LYN (Tyrosine-protein kinase), Sus scrofa

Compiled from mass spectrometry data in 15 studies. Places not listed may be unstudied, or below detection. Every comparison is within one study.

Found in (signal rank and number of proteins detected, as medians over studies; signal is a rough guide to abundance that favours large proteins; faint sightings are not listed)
- lung upper lobe	no. 380 of 2900 (1 study)
- lung lower lobe	no. 420 of 3200 (1 study)
- anterior pituitary cells	no. 920 of 6400 (1 study)
- lung	no. 950 of 4200 (2 studies, 670 to 1200)
- duodenum	no. 1000 of 3500 (1 study)
- airway leukocytes	no. 920 of 2400 (1 study)
- stomach fundus	no. 970 of 2400 (1 study)
- endometrium	no. 1600 of 5100 (1 study)
- distal colon	no. 1300 of 3200 (1 study)
- jejunum	no. 1400 of 3500 (1 study)
- stomach pylorus	no. 1400 of 3000 (1 study)
- proximal colon	no. 1500 of 3500 (1 study)
- ileum	no. 1500 of 3300 (1 study)
- peripheral blood mononuclear cells	no. 1400 of 2800 (1 study)
- lung	no. 2000 of 4600 (1 study)
- cecum	no. 1900 of 3500 (1 study)
- liver	no. 2800 of 5600 (1 study)
- pituitary gland	no. 3800 of 6400 (1 study)
- pancreas	no. 3800 of 6500 (2 studies, 3400 to 4300)
- pancreatic ductal organoids	no. 5300 of 8300 (1 study)

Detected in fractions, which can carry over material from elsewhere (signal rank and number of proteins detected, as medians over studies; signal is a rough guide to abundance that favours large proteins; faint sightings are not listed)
- gastric parietal cells, tubulovesicles	no. 66 of 2400 (1 study)
- gastric parietal cells, stimulation-associated vesicles	no. 100 of 2400 (1 study)
- seminal plasma, extracellular vesicles	no. 170 of 1800 (1 study)